# B4DTK3 cDNA FLJ57891, highly similar to Tropomyosin beta chain in Homo sapiens

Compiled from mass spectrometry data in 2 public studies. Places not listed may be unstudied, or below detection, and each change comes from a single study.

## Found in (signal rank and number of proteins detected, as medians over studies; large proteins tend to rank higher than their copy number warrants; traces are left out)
Mast97 cells: rank 900 of 8700 (1 study)
MAST109 cells: rank 1100 of 8700 (1 study)
KCNR cells: rank 1100 of 8700 (1 study)
SEM cells: rank 3900 of 8100 (1 study)

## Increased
CTCF degradation by IAA (24 h) vs untreated [human SEM B-cell acute lymphoblastic leukemia cells carrying an auxin-inducible degron on CTCF]: 1.5× (n=3)
CTCF degradation by IAA (48 h) vs untreated [human SEM B-cell acute lymphoblastic leukemia cells carrying an auxin-inducible degron on CTCF]: 1.9× (n=3)